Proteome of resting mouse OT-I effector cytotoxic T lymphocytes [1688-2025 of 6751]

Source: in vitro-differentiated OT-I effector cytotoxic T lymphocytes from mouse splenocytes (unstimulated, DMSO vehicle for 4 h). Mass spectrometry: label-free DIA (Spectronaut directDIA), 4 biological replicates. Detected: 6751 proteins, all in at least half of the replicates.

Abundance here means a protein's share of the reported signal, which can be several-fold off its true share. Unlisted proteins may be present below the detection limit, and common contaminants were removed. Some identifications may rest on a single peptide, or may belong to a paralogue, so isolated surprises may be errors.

| rank | symbol | abundance (ppm) | detected in |
| --- | --- | --- | --- |
| 1688 | Ppp1cb | 53 | 4/4 |
| 1689 | Vps29 | 53 | 4/4 |
| 1690 | Nploc4 | 52 | 4/4 |
| 1691 | Gbe1 | 52 | 4/4 |
| 1692 | Actn1 | 52 | 4/4 |
| 1693 | Gatm | 52 | 4/4 |
| 1694 | Sod2 | 52 | 4/4 |
| 1695 | Srsf11 | 52 | 4/4 |
| 1696 | Prpsap2 | 52 | 4/4 |
| 1697 | Smap2 | 52 | 4/4 |
| 1698 | Prkcq | 52 | 4/4 |
| 1699 | Tmed2 | 52 | 4/4 |
| 1700 | Timm50 | 52 | 4/4 |
| 1701 | Naa10 | 52 | 4/4 |
| 1702 | Vac14 | 52 | 4/4 |
| 1703 | Kpna4 | 52 | 4/4 |
| 1704 | Emb | 52 | 4/4 |
| 1705 | Hic2 | 52 | 4/4 |
| 1706 | Ddx41 | 52 | 4/4 |
| 1707 | Dhx30 | 52 | 4/4 |
| 1708 | Clint1 | 52 | 4/4 |
| 1709 | Alad | 52 | 4/4 |
| 1710 | Dhx16 | 52 | 4/4 |
| 1711 | Mcts1 | 52 | 4/4 |
| 1712 | Dhx29 | 52 | 4/4 |
| 1713 | Kdm2a | 52 | 4/4 |
| 1714 | Cope | 52 | 4/4 |
| 1715 | Utp14a | 52 | 4/4 |
| 1716 | Elp2 | 51 | 4/4 |
| 1717 | Pycr1 | 51 | 4/4 |
| 1718 | Las1l | 51 | 3/4 |
| 1719 | Vps36 | 51 | 4/4 |
| 1720 | Ensa | 51 | 4/4 |
| 1721 | Man2b2 | 51 | 4/4 |
| 1722 | Atp2b1 | 51 | 4/4 |
| 1723 | Ndufv1 | 51 | 4/4 |
| 1724 | Nutf2 | 51 | 4/4 |
| 1725 | Tbrg4 | 51 | 4/4 |
| 1726 | Pfdn6 | 51 | 4/4 |
| 1727 | Elp3 | 51 | 4/4 |
| 1728 | Cnot9 | 51 | 4/4 |
| 1729 | Safb | 51 | 4/4 |
| 1730 | Ppme1 | 51 | 4/4 |
| 1731 | Snx6 | 51 | 4/4 |
| 1732 | Cblb | 51 | 4/4 |
| 1733 | Prkdc | 51 | 4/4 |
| 1734 | Cstf3 | 51 | 4/4 |
| 1735 | Wdr75 | 51 | 4/4 |
| 1736 | Arrb1 | 51 | 4/4 |
| 1737 | Sdf2l1 | 51 | 4/4 |
| 1738 | Cbl | 51 | 4/4 |
| 1739 | Gne | 50 | 4/4 |
| 1740 | Ufm1 | 50 | 4/4 |
| 1741 | A0A0G2JG52 | 50 | 3/4 |
| 1742 | Picalm | 50 | 4/4 |
| 1743 | Irf2bp2 | 50 | 4/4 |
| 1744 | Kif2c | 50 | 4/4 |
| 1745 | Tbc1d10c | 50 | 4/4 |
| 1746 | Aak1 | 50 | 4/4 |
| 1747 | Ostc | 50 | 4/4 |
| 1748 | Adnp | 50 | 4/4 |
| 1749 | Dnajc11 | 50 | 4/4 |
| 1750 | Golga3 | 50 | 4/4 |
| 1751 | Nol11 | 50 | 4/4 |
| 1752 | Pik3cg | 50 | 4/4 |
| 1753 | Pdcd4 | 50 | 4/4 |
| 1754 | Dnpep | 50 | 4/4 |
| 1755 | Ppp1r18 | 49 | 4/4 |
| 1756 | Niban1 | 49 | 4/4 |
| 1757 | Ccm2 | 49 | 4/4 |
| 1758 | Alkbh5 | 49 | 4/4 |
| 1759 | Kdm3a | 49 | 4/4 |
| 1760 | Dhx38 | 49 | 4/4 |
| 1761 | Slc16a1 | 49 | 4/4 |
| 1762 | Cwc22 | 49 | 4/4 |
| 1763 | Nktr | 49 | 4/4 |
| 1764 | Chtop | 49 | 4/4 |
| 1765 | Utp6 | 49 | 4/4 |
| 1766 | Aco1 | 49 | 4/4 |
| 1767 | Plekha2 | 49 | 4/4 |
| 1768 | Tfip11 | 49 | 4/4 |
| 1769 | Wdr18 | 49 | 4/4 |
| 1770 | Rnf25 | 49 | 4/4 |
| 1771 | Noc2l | 49 | 4/4 |
| 1772 | Tuba3a | 49 | 4/4 |
| 1773 | Phf6 | 49 | 4/4 |
| 1774 | Sp100 | 49 | 4/4 |
| 1775 | Aaas | 49 | 4/4 |
| 1776 | Clip1 | 49 | 4/4 |
| 1777 | Pacs1 | 49 | 4/4 |
| 1778 | Kpna1 | 49 | 4/4 |
| 1779 | Sf3a2 | 49 | 4/4 |
| 1780 | Arpc5l | 49 | 4/4 |
| 1781 | Stk4 | 48 | 4/4 |
| 1782 | Rae1 | 48 | 4/4 |
| 1783 | Efl1 | 48 | 4/4 |
| 1784 | Bms1 | 48 | 4/4 |
| 1785 | Cbr1 | 48 | 4/4 |
| 1786 | Helb | 48 | 4/4 |
| 1787 | Ptgr2 | 48 | 4/4 |
| 1788 | Osbpl8 | 48 | 4/4 |
| 1789 | Atp6v1e1 | 48 | 4/4 |
| 1790 | Crkl | 48 | 4/4 |
| 1791 | Stat6 | 48 | 4/4 |
| 1792 | Rbm22 | 48 | 4/4 |
| 1793 | Slc1a5 | 48 | 4/4 |
| 1794 | Arl8a | 48 | 4/4 |
| 1795 | Rad23a | 48 | 4/4 |
| 1796 | Utp4 | 48 | 4/4 |
| 1797 | Crlf3 | 48 | 4/4 |
| 1798 | Inpp4b | 48 | 4/4 |
| 1799 | Ptpn2 | 48 | 4/4 |
| 1800 | Tdp1 | 48 | 4/4 |
| 1801 | Itgb1 | 48 | 4/4 |
| 1802 | Zfr | 48 | 4/4 |
| 1803 | Rbm15 | 47 | 4/4 |
| 1804 | Krr1 | 47 | 4/4 |
| 1805 | Ciapin1 | 47 | 4/4 |
| 1806 | Gna13 | 47 | 4/4 |
| 1807 | Ifi35 | 47 | 4/4 |
| 1808 | Spr | 47 | 4/4 |
| 1809 | Acot9 | 47 | 4/4 |
| 1810 | Pde12 | 47 | 4/4 |
| 1811 | Gnl1 | 47 | 4/4 |
| 1812 | Metap2 | 47 | 4/4 |
| 1813 | Ssr3 | 47 | 4/4 |
| 1814 | Nfkb2 | 47 | 4/4 |
| 1815 | Ap3d1 | 47 | 4/4 |
| 1816 | Gmppb | 47 | 4/4 |
| 1817 | Ktn1 | 47 | 4/4 |
| 1818 | Smpd4 | 47 | 4/4 |
| 1819 | Ripk1 | 47 | 4/4 |
| 1820 | Gbp3 | 47 | 4/4 |
| 1821 | Dimt1 | 47 | 4/4 |
| 1822 | Ric8a | 47 | 4/4 |
| 1823 | Flad1 | 47 | 4/4 |
| 1824 | Slc25a14 | 47 | 4/4 |
| 1825 | Med17 | 47 | 4/4 |
| 1826 | Psme4 | 47 | 4/4 |
| 1827 | Wdr46 | 47 | 4/4 |
| 1828 | Tbl2 | 47 | 4/4 |
| 1829 | Asl | 47 | 4/4 |
| 1830 | Pafah1b2 | 47 | 4/4 |
| 1831 | Mecr | 47 | 4/4 |
| 1832 | Vps52 | 46 | 4/4 |
| 1833 | Thumpd3 | 46 | 4/4 |
| 1834 | Txndc17 | 46 | 4/4 |
| 1835 | Ndufa13 | 46 | 4/4 |
| 1836 | Csnk1a1 | 46 | 4/4 |
| 1837 | Nusap1 | 46 | 4/4 |
| 1838 | Wdhd1 | 46 | 4/4 |
| 1839 | Mob1a | 46 | 4/4 |
| 1840 | Echs1 | 46 | 4/4 |
| 1841 | Fip1l1 | 46 | 4/4 |
| 1842 | Erg28 | 46 | 4/4 |
| 1843 | Ndufa9 | 46 | 4/4 |
| 1844 | Snrpc | 46 | 4/4 |
| 1845 | Wapl | 46 | 4/4 |
| 1846 | Ubl7 | 46 | 4/4 |
| 1847 | Lrch4 | 46 | 4/4 |
| 1848 | Ap1g2 | 46 | 4/4 |
| 1849 | Morc3 | 46 | 4/4 |
| 1850 | Xab2 | 46 | 4/4 |
| 1851 | Nras | 46 | 4/4 |
| 1852 | Nae1 | 46 | 4/4 |
| 1853 | Itpa | 46 | 4/4 |
| 1854 | Lpxn | 46 | 4/4 |
| 1855 | Parp14 | 46 | 4/4 |
| 1856 | Eml2 | 46 | 4/4 |
| 1857 | Exosc9 | 46 | 4/4 |
| 1858 | Clns1a | 46 | 4/4 |
| 1859 | Arfgap2 | 46 | 4/4 |
| 1860 | Rbbp6 | 46 | 4/4 |
| 1861 | Acbd3 | 46 | 4/4 |
| 1862 | Gnpda1 | 45 | 4/4 |
| 1863 | Apool | 45 | 4/4 |
| 1864 | Pnpt1 | 45 | 4/4 |
| 1865 | Lsm8 | 45 | 4/4 |
| 1866 | Ipo11 | 45 | 4/4 |
| 1867 | Gsk3b | 45 | 4/4 |
| 1868 | Ppp1r8 | 45 | 4/4 |
| 1869 | Nek7 | 45 | 4/4 |
| 1870 | Aup1 | 45 | 4/4 |
| 1871 | Kdm1a | 45 | 4/4 |
| 1872 | Tnpo3 | 45 | 4/4 |
| 1873 | Pus1 | 45 | 4/4 |
| 1874 | Btbd9 | 45 | 4/4 |
| 1875 | Skic3 | 45 | 4/4 |
| 1876 | Atad1 | 45 | 4/4 |
| 1877 | Vta1 | 45 | 4/4 |
| 1878 | Man1a2 | 45 | 4/4 |
| 1879 | Grwd1 | 45 | 4/4 |
| 1880 | Copz1 | 45 | 4/4 |
| 1881 | Ptgr3 | 44 | 4/4 |
| 1882 | Abitram | 44 | 4/4 |
| 1883 | Gnl2 | 44 | 4/4 |
| 1884 | Cnp | 44 | 4/4 |
| 1885 | Nmes1 | 44 | 4/4 |
| 1886 | Sbds | 44 | 4/4 |
| 1887 | Spag9 | 44 | 4/4 |
| 1888 | Lancl1 | 44 | 4/4 |
| 1889 | Atp11b | 44 | 4/4 |
| 1890 | Mms19 | 44 | 4/4 |
| 1891 | Nup188 | 44 | 4/4 |
| 1892 | Myo9b | 44 | 4/4 |
| 1893 | Ddx56 | 44 | 4/4 |
| 1894 | Urb1 | 44 | 4/4 |
| 1895 | Sdf4 | 44 | 4/4 |
| 1896 | Scd2 | 44 | 4/4 |
| 1897 | Mia3 | 44 | 4/4 |
| 1898 | Gpd1l | 44 | 4/4 |
| 1899 | Eml4 | 44 | 4/4 |
| 1900 | Rpl22l1 | 44 | 4/4 |
| 1901 | Tradd | 44 | 4/4 |
| 1902 | Tnfrsf8 | 44 | 4/4 |
| 1903 | Ints1 | 44 | 4/4 |
| 1904 | Itpr3 | 44 | 4/4 |
| 1905 | Larp4b | 44 | 4/4 |
| 1906 | Hmgb3 | 44 | 4/4 |
| 1907 | Preb | 44 | 4/4 |
| 1908 | Lrpap1 | 44 | 4/4 |
| 1909 | Eif2b3 | 44 | 4/4 |
| 1910 | Padi2 | 44 | 4/4 |
| 1911 | Akt1 | 44 | 4/4 |
| 1912 | Zc3h15 | 44 | 4/4 |
| 1913 | Scfd2 | 44 | 4/4 |
| 1914 | Mapkapk2 | 44 | 4/4 |
| 1915 | Rras2 | 44 | 4/4 |
| 1916 | Srsf9 | 44 | 4/4 |
| 1917 | Cstf1 | 43 | 4/4 |
| 1918 | Memo1 | 43 | 4/4 |
| 1919 | Gys1 | 43 | 4/4 |
| 1920 | Ctss | 43 | 4/4 |
| 1921 | Ubap2 | 43 | 4/4 |
| 1922 | Cul1 | 43 | 4/4 |
| 1923 | Glyr1 | 43 | 4/4 |
| 1924 | Pmpcb | 43 | 4/4 |
| 1925 | Nup43 | 43 | 4/4 |
| 1926 | Nt5c3b | 43 | 4/4 |
| 1927 | Pcmt1 | 43 | 4/4 |
| 1928 | Ube4b | 43 | 4/4 |
| 1929 | Ehd3 | 43 | 4/4 |
| 1930 | Pgam5 | 43 | 4/4 |
| 1931 | Hdgfl2 | 43 | 4/4 |
| 1932 | Strn | 43 | 4/4 |
| 1933 | Trmt112 | 43 | 4/4 |
| 1934 | Q6PIU9 | 43 | 4/4 |
| 1935 | Zmpste24 | 43 | 4/4 |
| 1936 | Dsp | 43 | 4/4 |
| 1937 | Mlkl | 43 | 4/4 |
| 1938 | Eps15 | 43 | 4/4 |
| 1939 | Arhgap4 | 43 | 4/4 |
| 1940 | Tbce | 43 | 4/4 |
| 1941 | Ltn1 | 43 | 4/4 |
| 1942 | Mesd | 43 | 4/4 |
| 1943 | Pnkp | 43 | 4/4 |
| 1944 | Dhx36 | 42 | 4/4 |
| 1945 | Pym1 | 42 | 4/4 |
| 1946 | Tiprl | 42 | 4/4 |
| 1947 | Pfdn5 | 42 | 4/4 |
| 1948 | Lsm14a | 42 | 4/4 |
| 1949 | Usp47 | 42 | 4/4 |
| 1950 | Metap1 | 42 | 4/4 |
| 1951 | Bak1 | 42 | 4/4 |
| 1952 | Arl1 | 42 | 4/4 |
| 1953 | Gtf2f2 | 42 | 4/4 |
| 1954 | Xrcc6 | 42 | 4/4 |
| 1955 | Hmga1 | 42 | 4/4 |
| 1956 | Gcat | 42 | 4/4 |
| 1957 | Abi1 | 42 | 4/4 |
| 1958 | S100a11 | 42 | 4/4 |
| 1959 | Ddx10 | 42 | 4/4 |
| 1960 | Rab8b | 42 | 4/4 |
| 1961 | Map2k3 | 42 | 4/4 |
| 1962 | Galnt7 | 42 | 4/4 |
| 1963 | Sms | 42 | 4/4 |
| 1964 | Ppwd1 | 42 | 4/4 |
| 1965 | Spag7 | 42 | 4/4 |
| 1966 | Stat4 | 42 | 4/4 |
| 1967 | Nup35 | 42 | 4/4 |
| 1968 | Ppp2r1b | 42 | 4/4 |
| 1969 | Fli1 | 42 | 4/4 |
| 1970 | Ube2t | 41 | 4/4 |
| 1971 | Cep55 | 41 | 4/4 |
| 1972 | Seh1l | 41 | 4/4 |
| 1973 | Ice1 | 41 | 4/4 |
| 1974 | Orc1 | 41 | 4/4 |
| 1975 | Fyb1 | 41 | 4/4 |
| 1976 | Paox | 41 | 4/4 |
| 1977 | Exosc2 | 41 | 4/4 |
| 1978 | Sf3b4 | 41 | 4/4 |
| 1979 | Gtf2f1 | 41 | 4/4 |
| 1980 | Rnf213 | 41 | 4/4 |
| 1981 | Galns | 41 | 4/4 |
| 1982 | Tacc3 | 41 | 4/4 |
| 1983 | Exosc6 | 41 | 4/4 |
| 1984 | Dpf2 | 41 | 4/4 |
| 1985 | Mad1l1 | 41 | 4/4 |
| 1986 | Sepsecs | 41 | 4/4 |
| 1987 | Decr1 | 41 | 4/4 |
| 1988 | Exosc8 | 41 | 4/4 |
| 1989 | Eed | 41 | 4/4 |
| 1990 | Rock1 | 41 | 4/4 |
| 1991 | Get3 | 41 | 4/4 |
| 1992 | Usp24 | 41 | 4/4 |
| 1993 | Saal1 | 41 | 4/4 |
| 1994 | Rras | 41 | 4/4 |
| 1995 | Gabpa | 41 | 4/4 |
| 1996 | Chaf1b | 41 | 4/4 |
| 1997 | Wbp11 | 41 | 4/4 |
| 1998 | Add1 | 41 | 4/4 |
| 1999 | Prpf38a | 41 | 4/4 |
| 2000 | Uba3 | 41 | 4/4 |
| 2001 | Myo18a | 41 | 4/4 |
| 2002 | Pak1ip1 | 41 | 4/4 |
| 2003 | Top3b | 40 | 4/4 |
| 2004 | Gstt2 | 40 | 4/4 |
| 2005 | E9PUR0 | 40 | 4/4 |
| 2006 | Clybl | 40 | 4/4 |
| 2007 | Pcyt2 | 40 | 4/4 |
| 2008 | Tfam | 40 | 4/4 |
| 2009 | Hdac2 | 40 | 4/4 |
| 2010 | Vat1 | 40 | 4/4 |
| 2011 | Vps25 | 40 | 4/4 |
| 2012 | Atrx | 40 | 4/4 |
| 2013 | Letm1 | 40 | 4/4 |
| 2014 | Dpm1 | 40 | 4/4 |
| 2015 | Atp2b4 | 40 | 4/4 |
| 2016 | Nmi | 40 | 4/4 |
| 2017 | Atox1 | 40 | 4/4 |
| 2018 | Ptpn23 | 40 | 4/4 |
| 2019 | Ergic1 | 40 | 4/4 |
| 2020 | Ube2z | 40 | 4/4 |
| 2021 | Ddx24 | 40 | 4/4 |
| 2022 | Cdca8 | 40 | 4/4 |
| 2023 | Rprd1b | 40 | 4/4 |
| 2024 | Zw10 | 40 | 4/4 |
| 2025 | Ddx20 | 40 | 4/4 |